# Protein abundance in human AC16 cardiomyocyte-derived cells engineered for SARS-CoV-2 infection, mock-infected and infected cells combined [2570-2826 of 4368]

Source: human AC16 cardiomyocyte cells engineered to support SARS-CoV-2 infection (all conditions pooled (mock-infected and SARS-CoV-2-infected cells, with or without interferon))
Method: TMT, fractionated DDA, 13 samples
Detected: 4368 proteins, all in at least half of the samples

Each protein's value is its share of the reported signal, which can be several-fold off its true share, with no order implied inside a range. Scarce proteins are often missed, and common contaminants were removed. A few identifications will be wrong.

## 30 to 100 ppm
ACOX1 Peroxisomal acyl-coenzyme A oxidase 1
AKAP8L A-kinase anchor protein 8-like
ALG1 Chitobiosyldiphosphodolichol beta-mannosyltransferase
ANKZF1 tRNA endonuclease ANKZF1
ANO6 Anoctamin-6
ARFGEF2 Brefeldin A-inhibited guanine nucleotide-exchange protein 2
ARHGDIB Rho GDP-dissociation inhibitor 2
ARID2 AT-rich interactive domain-containing protein 2
ATP1B1 Sodium/potassium-transporting ATPase subunit beta-1
ATP5IF1 ATPase inhibitor, mitochondrial
ATP5MF ATP synthase F(0) complex subunit f, mitochondrial
ATP6V1H V-type proton ATPase subunit H
BDH2 Dehydrogenase/reductase SDR family member 6
BRD2 Bromodomain-containing protein 2
C12orf57 Protein C10
C1orf198 Uncharacterized protein C1orf198
C2orf49 Ashwin
CAMSAP1 Calmodulin-regulated spectrin-associated protein 1
CASP3 Caspase-3
CCDC137 Coiled-coil domain-containing protein 137
CCNB2 G2/mitotic-specific cyclin-B2
CDC26 Anaphase-promoting complex subunit CDC26
CDC27 Cell division cycle protein 27 homolog
CDC42BPB Serine/threonine-protein kinase MRCK beta
CDCA3 Cell division cycle-associated protein 3
CDK5RAP3 CDK5 regulatory subunit-associated protein 3
CEBPZ CCAAT/enhancer-binding protein zeta
CEMIP2 Cell surface hyaluronidase CEMIP2
CERS2 Ceramide synthase 2
CGAS Cyclic GMP-AMP synthase
CHMP3 Charged multivesicular body protein 3
CLPB Mitochondrial disaggregase
COA3 Cytochrome c oxidase assembly factor 3 homolog, mitochondrial
COA6 Cytochrome c oxidase assembly factor 6 homolog
COASY Bifunctional coenzyme A synthase
COMMD3-BMI1 Polycomb complex protein BMI-1
COMMD6 COMM domain-containing protein 6
COX17 Cytochrome c oxidase copper chaperone
COX6A1 Cytochrome c oxidase subunit 6A1, mitochondrial
CPSF4 Cleavage and polyadenylation specificity factor subunit 4
CUL5 Cullin-5
CXCL12 Stromal cell-derived factor 1
DCPS m7GpppX diphosphatase
DDX52 Probable ATP-dependent RNA helicase DDX52
DHODH Dihydroorotate dehydrogenase (quinone), mitochondrial
DHRS4/DHRS4L2 Dehydrogenase/reductase SDR family member 4
DHX37 Probable ATP-dependent RNA helicase DHX37
DIMT1 Dimethyladenosine transferase
DLAT Dihydrolipoyllysine-residue acetyltransferase component of pyruvate dehydrogenase complex, mitochondrial
DRAP1 Dr1-associated corepressor
DTD1 D-aminoacyl-tRNA deacylase 1
DUSP12 Dual specificity protein phosphatase 12
DVL2 Segment polarity protein dishevelled homolog DVL-2
EFL1 Elongation factor-like GTPase 1
EIF2B1 Translation initiation factor eIF2B subunit alpha
EIF2D Eukaryotic translation initiation factor 2D
EIF4A2 Eukaryotic initiation factor 4A-II
EIF4ENIF1 Eukaryotic translation initiation factor 4E transporter
EMC1 ER membrane protein complex subunit 1
EMC7 Endoplasmic reticulum membrane protein complex subunit 7
EPS15 Epidermal growth factor receptor substrate 15
ESYT2 Extended synaptotagmin-2
EXOC8 Exocyst complex component 8
EXOSC9 Exosome complex component RRP45
FAM114A2 Protein FAM114A2
FBLN2 Fibulin-2
FCF1 rRNA-processing protein FCF1 homolog
FHOD1 FH1/FH2 domain-containing protein 1
FNBP1 Formin-binding protein 1
GADD45GIP1 Large ribosomal subunit protein mL64
GFM2 Ribosome-releasing factor 2, mitochondrial
GID8 Glucose-induced degradation protein 8 homolog
GNAS Guanine nucleotide-binding protein G(s) subunit alpha isoforms short
GON7 EKC/KEOPS complex subunit GON7
GPATCH11 G patch domain-containing protein 11
GPATCH4 G patch domain-containing protein 4
GPRC5A Retinoic acid-induced protein 3
GSK3B Glycogen synthase kinase-3 beta
GTF3C4 General transcription factor 3C polypeptide 4
HERC4 Probable E3 ubiquitin-protein ligase HERC4
HSPE1-MOB4 10 kDa heat shock protein, mitochondrial
IAH1 Isoamyl acetate-hydrolyzing esterase 1 homolog
ICAM1 Intercellular adhesion molecule 1
IFI35 Interferon-induced 35 kDa protein
IFRD1 Interferon-related developmental regulator 1
ILVBL 2-hydroxyacyl-CoA lyase 2
INIP SOSS complex subunit C
IPO9 Importin-9
IRF2BP1 Interferon regulatory factor 2-binding protein 1
ITGA4 Integrin alpha-4
KNSTRN Small kinetochore-associated protein
KPNA1 Importin subunit alpha-5
LAMP2 Lysosome-associated membrane glycoprotein 2
LEO1 RNA polymerase-associated protein LEO1
LMAN2 Vesicular integral-membrane protein VIP36
LRCH3 DISP complex protein LRCH3
LZTFL1 Leucine zipper transcription factor-like protein 1
MALT1 Mucosa-associated lymphoid tissue lymphoma translocation protein 1
MAN2A1 Alpha-mannosidase 2
MARCKSL1 MARCKS-related protein
MBD1 Methyl-CpG-binding domain protein 1
MBD3 Methyl-CpG-binding domain protein 3
MCU Calcium uniporter protein, mitochondrial
MICOS10 MICOS complex subunit MIC10
MICOS13 MICOS complex subunit MIC13
MLF2 Myeloid leukemia factor 2
MMAB Corrinoid adenosyltransferase MMAB
MORC3 MORC family CW-type zinc finger protein 3
MOV10 Helicase MOV-10
MPG DNA-3-methyladenine glycosylase
MPZL1 Myelin protein zero-like protein 1
MRPL1 Large ribosomal subunit protein uL1m
MRPL16 Large ribosomal subunit protein uL16m
MRPL22 Large ribosomal subunit protein uL22m
MRPL30 Large ribosomal subunit protein uL30m
MRPL32 Large ribosomal subunit protein bL32m
MRPL45 Large ribosomal subunit protein mL45
MRPL58 Large ribosomal subunit protein mL62
MTX2 Metaxin-2
MVB12A Multivesicular body subunit 12A
MYO18A Unconventional myosin-XVIIIa
MYO9B Unconventional myosin-IXb
NAA25 N-alpha-acetyltransferase 25, NatB auxiliary subunit
NABP2 SOSS complex subunit B1
NACC1 Nucleus accumbens-associated protein 1
NADK2 NAD kinase 2, mitochondrial
NAPRT Nicotinate phosphoribosyltransferase
NAV1 Neuron navigator 1
NCBP1 Nuclear cap-binding protein subunit 1
NCKAP1 Nck-associated protein 1
NCOR1 Nuclear receptor corepressor 1
NDUFA10 NADH dehydrogenase [ubiquinone] 1 alpha subcomplex subunit 10, mitochondrial
NDUFA12 NADH dehydrogenase [ubiquinone] 1 alpha subcomplex subunit 12
NDUFC2 NADH dehydrogenase [ubiquinone] 1 subunit C2
NFKB2 Nuclear factor NF-kappa-B p100 subunit
NME7 Nucleoside diphosphate kinase homolog 7
NMT2 Glycylpeptide N-tetradecanoyltransferase 2
NOP16 Nucleolar protein 16
NR2F2/NR2F1 COUP transcription factor 2
NR3C1 Glucocorticoid receptor
NUDT2 Bis(5'-nucleosyl)-tetraphosphatase [asymmetrical]
OCC1 Overexpressed in colon carcinoma 1 protein
OCRL Inositol polyphosphate 5-phosphatase OCRL
ORC6 Origin recognition complex subunit 6
OSBPL9 Oxysterol-binding protein-related protein 9
PAFAH1B3 Platelet-activating factor acetylhydrolase IB subunit alpha1
PAK4 Serine/threonine-protein kinase PAK 4
PARN Poly(A)-specific ribonuclease PARN
PBX2 Pre-B-cell leukemia transcription factor 2
PCYT2 Ethanolamine-phosphate cytidylyltransferase
PDCD10 Programmed cell death protein 10
PDIA5 Protein disulfide-isomerase A5
PDXP Chronophin
PELO Protein pelota homolog
PGRMC2 Membrane-associated progesterone receptor component 2
PHRF1 PHD and RING finger domain-containing protein 1
PI4KB Phosphatidylinositol 4-kinase beta
PIP4K2A/PIP4K2B Phosphatidylinositol 5-phosphate 4-kinase type-2 alpha
PIP4K2C Phosphatidylinositol 5-phosphate 4-kinase type-2 gamma
PITHD1 PITH domain-containing protein 1
PLEKHA5 Pleckstrin homology domain-containing family A member 5
POFUT2 GDP-fucose protein O-fucosyltransferase 2
POLA1 DNA polymerase alpha catalytic subunit
POLR1D DNA-directed RNA polymerases I and III subunit RPAC2
POLR1G DNA-directed RNA polymerase I subunit RPA34
POLR3C DNA-directed RNA polymerase III subunit RPC3
POR NADPH--cytochrome P450 reductase
PPP1R9B Neurabin-2
PRPF38A Pre-mRNA-splicing factor 38A
PRPSAP1 Phosphoribosyl pyrophosphate synthase-associated protein 1
PRPSAP2 Phosphoribosyl pyrophosphate synthase-associated protein 2
PRRC2B Protein PRRC2B
PTPA Serine/threonine-protein phosphatase 2A activator
PTPN12 Tyrosine-protein phosphatase non-receptor type 12
PUS1 Pseudouridylate synthase 1 homolog
PVR Poliovirus receptor
PYCR1 Pyrroline-5-carboxylate reductase 1, mitochondrial
RAB11FIP5 Rab11 family-interacting protein 5
RAB32 Ras-related protein Rab-32
RABEP2 Rab GTPase-binding effector protein 2
RAP1A Ras-related protein Rap-1A
RAP1GDS1 Rap1 GTPase-GDP dissociation stimulator 1
RBM12B RNA-binding protein 12B
REEP4 Receptor expression-enhancing protein 4
RHOG Rho-related GTP-binding protein RhoG
RIPK1 Receptor-interacting serine/threonine-protein kinase 1
RLIG1 RNA ligase 1
RNF113A E3 ubiquitin-protein ligase RNF113A
RNF214 RING finger protein 214
RNF25 E3 ubiquitin-protein ligase RNF25
RPAIN RPA-interacting protein
RPP38 Ribonuclease P protein subunit p38
RPS27L Ribosomal protein eS27-like
RRAGB/RRAGA Ras-related GTP-binding protein B
SAMHD1 Deoxynucleoside triphosphate triphosphohydrolase SAMHD1
SCAF4 SR-related and CTD-associated factor 4
SCO1 Protein SCO1 homolog, mitochondrial
SCYL2 SCY1-like protein 2
SDE2 Splicing regulator SDE2
SDF2 Stromal cell-derived factor 2
SENP3 Sentrin-specific protease 3
SERPINE2 Glia-derived nexin
SIPA1 Signal-induced proliferation-associated protein 1
SLC12A4 Solute carrier family 12 member 4
SLC35B2 Adenosine 3'-phospho 5'-phosphosulfate transporter 1
SMAD5/SMAD1 Mothers against decapentaplegic homolog 5
SMAP2 Stromal membrane-associated protein 2
SNAP23 Synaptosomal-associated protein 23
SNRPE Small nuclear ribonucleoprotein E
SNX12 Sorting nexin-12
SNX8 Sorting nexin-8
SP3 Transcription factor Sp3
SPAG5 Sperm-associated antigen 5
SPC25 Kinetochore protein Spc25
SPTBN2 Spectrin beta chain, non-erythrocytic 2
SRPK2 SRSF protein kinase 2
SSR1 Translocon-associated protein subunit alpha
SSR3 Translocon-associated protein subunit gamma
STAMBP STAM-binding protein
STT3A Dolichyl-diphosphooligosaccharide--protein glycosyltransferase subunit STT3A
SYMPK Symplekin
SYNE1 Nesprin-1
TAF15 TATA-binding protein-associated factor 2N
TAF7 Transcription initiation factor TFIID subunit 7
TAPBP Tapasin
TBC1D23 TBC1 domain family member 23
TBCD Tubulin-specific chaperone D
THOC5 THO complex subunit 5
TIMM8A Mitochondrial import inner membrane translocase subunit Tim8 A
TMA16 Translation machinery-associated protein 16
TMSB15B/TMSB15A Thymosin beta-15B
TNPO3 Transportin-3
TOLLIP Toll-interacting protein
TOR1B Torsin-1B
TPMT Thiopurine S-methyltransferase
TRA2A Transformer-2 protein homolog alpha
TRIP4 Activating signal cointegrator 1
TXLNG Gamma-taxilin
TXN2 Thioredoxin, mitochondrial
UBLCP1 Ubiquitin-like domain-containing CTD phosphatase 1
UCHL3 Ubiquitin carboxyl-terminal hydrolase isozyme L3
UFC1 Ubiquitin-fold modifier-conjugating enzyme 1
UQCRH Cytochrome b-c1 complex subunit 6, mitochondrial
USP8 Ubiquitin carboxyl-terminal hydrolase 8
UTP4 U3 small nucleolar RNA-associated protein 4 homolog
WAPL Wings apart-like protein homolog
WDR12 Ribosome biogenesis protein WDR12
WDR36 WD repeat-containing protein 36
WDR55 WD repeat-containing protein 55
WIPF2 WAS/WASL-interacting protein family member 2
XIAP E3 ubiquitin-protein ligase XIAP
YTHDC1 YTH domain-containing protein 1
ZNF384 Zinc finger protein 384
ZNF512B Zinc finger protein 512B
ZNF598 E3 ubiquitin-protein ligase ZNF598
ZNF629 Zinc finger protein 629
ZNF687 Zinc finger protein 687